## Homo sapiens FAM178B (Protein FAM178B)

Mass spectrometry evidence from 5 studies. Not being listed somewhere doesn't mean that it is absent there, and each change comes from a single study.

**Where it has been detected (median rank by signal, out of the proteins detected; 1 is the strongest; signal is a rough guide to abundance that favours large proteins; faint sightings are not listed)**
K562 cells | rank 3500 of 7700 (3 studies, 3300 to 4400)
CD4+ T cells | rank 3900 of 7700 (1 study)

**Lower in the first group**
doxycycline-induced CDS2 knockout vs DMSO vehicle, in human OMM2.5 uveal melanoma cells expressing Cas9 with a doxycycline-inducible CDS2 sgRNA: 2.1× (n=3)